**Rhizobium favelukesii ntrC – Nitrogen assimilation regulatory protein**

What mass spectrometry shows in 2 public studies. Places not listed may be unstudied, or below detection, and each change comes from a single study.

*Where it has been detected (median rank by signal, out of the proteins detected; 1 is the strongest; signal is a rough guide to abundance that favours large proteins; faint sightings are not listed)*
cultured cells  rank 790 of 3300 (1 study)

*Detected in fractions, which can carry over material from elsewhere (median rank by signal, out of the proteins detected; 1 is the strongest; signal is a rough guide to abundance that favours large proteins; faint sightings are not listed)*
cultured cells, membranes  rank 120 of 2800 (1 study)
cultured cells, cytosol  rank 400 of 1800 (1 study)